Staphylococcus aureus scn, Staphylococcal complement inhibitor [Q2FWV6]

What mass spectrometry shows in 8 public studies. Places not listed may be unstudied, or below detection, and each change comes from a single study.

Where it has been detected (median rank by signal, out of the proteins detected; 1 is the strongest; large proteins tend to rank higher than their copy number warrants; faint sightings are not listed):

cultured cells | #820 of 1500 (3 studies, 170 to 890)

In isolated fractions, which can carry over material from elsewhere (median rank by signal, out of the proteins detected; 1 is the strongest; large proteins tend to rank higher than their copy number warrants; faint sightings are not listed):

cultured cells, culture medium | #24 of 590 (3 studies, 6 to 42)

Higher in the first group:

stationary phase vs exponential phase [Staphylococcus aureus NCTC8325 cultures in Mueller-Hinton broth]: 4.8x (n=4)
3.13 µM I16 vs DMSO, stationary phase [Staphylococcus aureus NCTC 8325 cultures in stationary growth phase]: 2.6x (n=3)
growth in milk vs growth on BHI [Staphylococcus aureus JE2 (MRSA) cultures grown on agar]: 2.5x (n=5)
growth in milk vs growth on bovine serum [Staphylococcus aureus JE2 (MRSA) cultures grown on agar]: 1.9x (n=5)

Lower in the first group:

6 µM L15 (5 h) vs DMSO [Staphylococcus aureus USA300 Lac (JE2) cells]: quantified only in DMSO (n=4)